SLC (SoLute Carrier) homolog (slc-25a21) in Caenorhabditis elegans

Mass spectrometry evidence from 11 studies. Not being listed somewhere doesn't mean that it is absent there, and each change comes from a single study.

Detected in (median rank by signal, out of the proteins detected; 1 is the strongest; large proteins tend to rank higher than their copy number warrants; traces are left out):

- whole organism	#1500 of 5100 (3 studies, 1300 to 2900)
- whole animal	#2000 of 5500 (2 studies, 1900 to 2000)
- whole body	#2400 of 5100 (3 studies, 2100 to 3200)
- young adult	#2600 of 5200 (2 studies, 2000 to 3200)

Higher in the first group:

- single whole adult Caenorhabditis elegans worms | adult day 10 vs adult day 1 | 2x (n=10)
- single whole adult Caenorhabditis elegans worms | adult day 5 vs adult day 1 | 2.5x (n=11)

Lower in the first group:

- whole 4-day-old adult Caenorhabditis elegans EG1285 unc-47p::GFP GABAergic reporter worms | 200 µg/mL silica nanoparticles vs water mock control | 1.7x (n=6)